Mus musculus Interferon-induced protein 44 (Ifi44)

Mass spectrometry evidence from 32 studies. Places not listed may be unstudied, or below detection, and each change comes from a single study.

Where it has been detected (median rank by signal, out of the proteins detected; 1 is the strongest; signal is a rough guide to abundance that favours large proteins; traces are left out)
• kidney glomerulus: #1400 of 8800 (1 study)
• RAW264.7 cells: #1100 of 4900 (5 studies, 580 to 2400)
• glomerular endothelial cells: #1800 of 4000 (1 study)
• bone marrow-derived macrophages: #2100 of 5000 (2 studies, 430 to 3700)
• ML-1 cells: #2800 of 7000 (1 study)
• liver sinusoidal endothelial cells: #3700 of 6500 (1 study)
• J774A.1 cells: #4200 of 5900 (1 study)
• embryonic fibroblasts: #4800 of 7700 (1 study)
• neuroblastoma tumor: #5100 of 8200 (2 studies, 3700 to 6500)
• colon epithelial cells: #5300 of 7700 (1 study)

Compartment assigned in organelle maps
• cytosol: RAW264.7 cells

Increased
• LPS (24 h) vs untreated, wild type, in bone marrow-derived macrophages from mice: 7.2× (n=3)
• LPS (10 ng/ml, 24 h) vs untreated, in bone marrow-derived macrophages differentiated in vitro with M-CSF from C57BL/6J mice: 31× (n=4)
• Pam3CSK4 priming then transfected Kdo2-lipid A vs untreated, in immortalized bone-marrow-derived macrophages from mice: 2.8× (n=3)
• Mycobacterium tuberculosis infection (MOI 5, 24 h) vs uninfected, in J774.2 mouse macrophage cells: 3.3× (n=3)
• Coxiella burnetii infection vs uninfected, in extracellular vesicles from J774 mouse macrophage cultures: 2.8×
• CDAHFD vs regular chow, in liver of mice: 2.8× (n=6)
• CGI-58 ASO vs control ASO, both on CDAHFD, in liver of mice fed a choline-deficient, L-amino acid-defined, high-fat diet: 1.8× (n=6)
• HPRT1 DsiRNA lipid nanoparticles vs no lipid nanoparticles, LDLR knockout, in liver of mice: quantified only in LDLR-/- HPRT1 LNP (n=3)
• arachidonic acid-rich ARASCO oil diet vs standard HFFC diet, in Faah S268D knock-in mice, in liver of adult mice fed a high-fat, high-fructose, high-cholesterol (HFFC) diet: 1.8× (n=7)
• hepatocyte-specific Atg7 knockout vs control, in cytoplasmic fraction of livers from 3-month-old C57BL/6 mice: 4.4×
• C26 tumour-bearing cachexia vs PBS control, both vehicle-treated, in liver of adult male CD2F1 mice: 1.6× (n=4)
• LPS (100 ng/ml, 24 h) vs untrained, in macrophages differentiated in culture from mouse Hoxb8 progenitors with M-CSF: quantified only in LPS (n=4)
• poly(I:C) (10 µg/ml, 24 h) vs untrained, in macrophages differentiated in culture from mouse Hoxb8 progenitors with M-CSF: quantified only in poly(I:C) (n=4)
• IFN-γ and LPS (24 h) vs untreated, in mouse RAW264.7 macrophage cell line: 4.7× (n=3, technical repeats)
• IFN-γ activation vs resting, in phagosomes isolated from RAW264.7 mouse macrophages: 9.4× (n=3)
• LPS vs untreated, in ROSA control knockout cells, in RAW264.7-Dox-Cas9 mouse macrophage cells with Cas9 induced by doxycycline: 4.9× (n=3)
• LPS (24 h) vs untreated, in mouse RAW 264.7 macrophage cells: 2.1× (n=3)

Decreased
• LPS plus dexamethasone vs LPS alone (24 h), in bone marrow-derived macrophages differentiated in vitro with M-CSF from C57BL/6J mice: 6.3× (n=4)
• Acly shRNA knockdown vs control, in mouse C3H10T1/2 cells: 24× (n=3)
• Kdm5b knockout pool vs wild type, both with LPS for 24 h, in immortalized adult-derived mouse microglial (IMG) cells: 3.3× (n=3)

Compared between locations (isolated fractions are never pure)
• podocytes vs endothelial cells, in Mus musculus: quantified only in endothelial (n=5)